**PF3D7_1348000 Uncharacterized protein, Plasmodium falciparum**

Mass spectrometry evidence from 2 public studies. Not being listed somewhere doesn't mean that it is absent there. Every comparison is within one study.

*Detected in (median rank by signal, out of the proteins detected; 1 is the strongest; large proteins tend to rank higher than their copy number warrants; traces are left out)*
stage V gametocytes: #1600 of 2300 (1 study)
cultured cells: #2400 of 4100 (1 study)
gametocytes: #2500 of 4300 (1 study)

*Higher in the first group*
DPL deletion vs wild type, day 6 — Plasmodium falciparum IGP2 gametocytes in cultured human red blood cells — 2.1× (n=4)
DPL deletion vs wild type, day 9 — Plasmodium falciparum IGP2 gametocytes in cultured human red blood cells — 1.9× (n=4)

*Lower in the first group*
GID2 knockout vs wild type — Plasmodium falciparum parasites in cultured human red blood cells, whole cell lysate — 2× (n=5)
GD1 knockout vs wild type, day 5 — Plasmodium falciparum gametocytes in cultured human red blood cells — 2.2× (n=5)